== Threonine--tRNA ligase (thrS), Escherichia coli [P0A8M3] ==

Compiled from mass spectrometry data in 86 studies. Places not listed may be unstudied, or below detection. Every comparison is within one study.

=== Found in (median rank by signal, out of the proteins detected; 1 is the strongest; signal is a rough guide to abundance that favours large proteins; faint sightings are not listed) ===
- cultured cells (Escherichia coli with Escherichia virus T7)  rank 100 of 2700 (1 study)
- cultured cells (Escherichia coli with Escherichia phage hildybeyeler)  rank 180 of 2400 (1 study)
- biofilm  rank 180 of 2100 (2 studies, 140 to 220)
- cultured cells (Escherichia coli with Piromyces finnis)  rank 160 of 1600 (1 study)
- cultured cells (Escherichia coli with Eggerthella lenta)  rank 150 of 1300 (1 study)
- cultured cells  rank 190 of 1600 (71 studies, middle half 140 to 270)
- adhered cells  rank 160 of 1000 (1 study)
- SNU-C5 cells (Homo sapiens with Escherichia coli)  rank 3200 of 9100 (1 study)

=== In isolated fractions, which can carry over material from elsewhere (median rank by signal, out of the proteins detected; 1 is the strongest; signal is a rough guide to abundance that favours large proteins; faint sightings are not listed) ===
- cultured cells, 20S particles  rank 91 of 1100 (1 study)
- culture medium (Escherichia phage lambda with Escherichia coli)  rank 110 of 1500 (1 study)
- cultured cells, Tris-soluble fraction  rank 90 of 830 (1 study)
- cultured cells, soluble high molecular weight fraction  rank 140 of 1800 (1 study)
- cultured cells, soluble fraction  rank 170 of 2100 (1 study)
- cultured cells, OOPS interphase  rank 120 of 1100 (1 study)
- cultured cells, membrane vesicles  rank 160 of 1500 (1 study)
- cultured cells, membrane vesicles, gradient fraction 10  rank 140 of 1100 (1 study)
- cultured cells, 30S ribosomal particles  rank 140 of 1000 (1 study)
- cultured cells, membrane vesicles, gradient fraction 8  rank 190 of 2000 (1 study)
- cultured cells, membrane vesicles, gradient fraction 11  rank 220 of 1900 (1 study)
- cultured cells, 40S particles  rank 170 of 1000 (1 study)
- colony biofilm, outer membrane and extracellular matrix  rank 130 of 610 (1 study)
- cultured cells, membrane vesicles, gradient fraction 7  rank 250 of 2000 (1 study)
- cultured cells, inclusion bodies  rank 200 of 1100 (1 study)
- cultured cells, membranes  rank 290 of 2000 (1 study)
- cultured cells, membrane vesicles, gradient fraction 6  rank 300 of 2000 (1 study)
- cultured cells, 50S ribosomal particles  rank 240 of 860 (1 study)
- cultured cells, protein aggregates  rank 440 of 2400 (1 study)
- cultured cells, membrane vesicles, gradient fraction 5  rank 410 of 2000 (1 study)
- cultured cells, membrane vesicles, gradient fraction 3  rank 390 of 1600 (1 study)
- cultured cells, membrane vesicles, gradient fraction 4  rank 440 of 2000 (1 study)
- cultured cells, insoluble fraction  rank 430 of 1900 (3 studies, 77 to 570)

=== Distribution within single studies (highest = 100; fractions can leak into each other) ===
- fractions of cultured cells: membrane vesicles, gradient fraction 8 100, membrane vesicles 99, membrane vesicles, gradient fraction 10 87, membrane vesicles, gradient fraction 11 85, down to membrane vesicles, gradient fraction 3 53
- fractions of cultured cells: Tris-soluble fraction 100, Tris/Triton X-100-soluble fraction 9, Tris/SDS-soluble fraction 8

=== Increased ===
- Escherichia coli W3110 Δrha cells carrying a rhamnose-inducible expression vector, grown in LB | periplasmic hGH production (DsbA signal peptide) vs empty vector | 1.6× (n=3)
- Escherichia coli W3110 Δrha cells carrying a rhamnose-inducible expression vector, grown in LB | periplasmic hGH production (Hbp signal peptide) vs empty vector | 2.4× (n=3)
- Escherichia coli W3110 Δrha cells carrying a rhamnose-inducible expression vector, grown in LB | periplasmic hGH production (OmpA signal peptide) vs empty vector | 2.1× (n=3)
- Escherichia coli W3110 Δrha cells carrying a rhamnose-inducible expression vector, grown in LB | periplasmic hGH production (PhoA signal peptide) vs empty vector | 2.2× (n=3)
- OOPS interphase (protein-RNA adducts) from UV-cross-linked Escherichia coli K-12 DH5α cells grown in M9LB medium | exponential phase vs lag phase | 1.5× (n=3)
- Escherichia coli BW25113 cells grown anaerobically in LB with nitrate | mnmA deletion vs wild type | 1.6× (n=3)
- Escherichia coli cells grown in M9 minimal medium | glucose plus casamino acids vs glucose only, strain LY177 | 1.9× (n=3)
- engineered fermentation-deficient Escherichia coli CM15 strain expressing the rBOX fatty-alcohol pathway, grown on glucose in M9 medium | evolved clones after 18 rounds of adaptive evolution vs starting unevolved strain | 1.9× (n=3)
- human SNU-C5 colorectal cancer cells | EPEC-0 infection (2 h) vs uninfected | 5.1× (n=2)
- human SNU-C5 colorectal cancer cells | EPEC-1 infection (2 h) vs uninfected | 27× (n=2)
- human SNU-C5 colorectal cancer cells | EPEC-2 infection (2 h) vs uninfected | 20× (n=2)
- human SNU-C5 colorectal cancer cells | EPEC-1 TirAA infection (2 h) vs uninfected | 32× (n=2)

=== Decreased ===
- Escherichia coli cells grown in M9 minimal medium | strain LY177 vs strain BW25113, both in glucose | 1.8× (n=3)

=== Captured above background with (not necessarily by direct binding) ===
- streptavidin pull-downs from wild-type Escherichia coli cell lysate | Ap4A photoaffinity probe with UV vs beads only | 69× (n=3)
- streptavidin pull-downs from wild-type Escherichia coli cell lysate | Ap4A photoaffinity probe vs control compound con-1 | 100× (n=3)
- streptavidin pull-downs from wild-type Escherichia coli cell lysate | Ap4A photoaffinity probe with UV vs without UV | 71× (n=3)
- streptavidin pull-downs from wild-type Escherichia coli cell lysate | Ap4A photoaffinity probe vs probe with excess unlabeled Ap4A competitor | 29× (n=3)

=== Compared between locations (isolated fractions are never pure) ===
- Escherichia coli K-12 MG1655 cells grown in LB to early stationary phase | Tris/Triton X-100-soluble fraction vs Tris-soluble fraction | 7.2× lower (n=3)
- Escherichia coli K-12 MG1655 cells grown in LB to early stationary phase | Tris/SDS-soluble fraction vs Tris-soluble fraction | 13× lower (n=3)